## Gallus gallus ABI2, Uncharacterized protein

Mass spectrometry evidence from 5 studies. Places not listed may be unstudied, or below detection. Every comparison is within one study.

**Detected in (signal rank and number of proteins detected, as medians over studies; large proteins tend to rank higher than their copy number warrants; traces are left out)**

brain — #1200 of 6300 (1 study)
liver — #2600 of 5300 (1 study)
midbrain — #3300 of 5800 (1 study)

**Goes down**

day 6 vs day 1 of chondrogenic culture — chondrogenic micromass cultures from chicken embryonic limb bud chondroprogenitor cells — quantified only in Day 1 (n=3)

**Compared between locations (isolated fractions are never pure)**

migrasomes (collagen) vs cell body — Gallus gallus embryo cells — 1.5× higher (n=3)